Gallus gallus GYG1 – Uncharacterized protein [A0A1D5PAA8]

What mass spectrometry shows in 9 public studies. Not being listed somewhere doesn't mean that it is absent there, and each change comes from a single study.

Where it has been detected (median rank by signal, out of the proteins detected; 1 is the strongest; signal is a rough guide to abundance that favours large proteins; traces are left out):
breast muscle	#140 of 1300 (1 study)
skeletal muscle	#540 of 1000 (1 study)
brain	#2100 of 6300 (1 study)
liver	#2100 of 5300 (1 study)
DT40 cells	#2400 of 6100 (1 study)
bursa of Fabricius (Gallus gallus with Reticuloendotheliosis virus)	#2400 of 5600 (1 study)
midbrain	#3500 of 5800 (1 study)
chondrogenic micromass culture	#3700 of 5900 (1 study)

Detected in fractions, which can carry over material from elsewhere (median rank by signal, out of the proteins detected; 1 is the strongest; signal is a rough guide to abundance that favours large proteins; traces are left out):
pectoralis major muscle, sarcoplasmic reticulum	#280 of 1700 (1 study)

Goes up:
day 15 vs day 1 of chondrogenic culture — chondrogenic micromass cultures from chicken embryonic limb bud chondroprogenitor cells — 4.1× (n=3)
day 6 vs day 1 of chondrogenic culture — chondrogenic micromass cultures from chicken embryonic limb bud chondroprogenitor cells — 3.2× (n=3)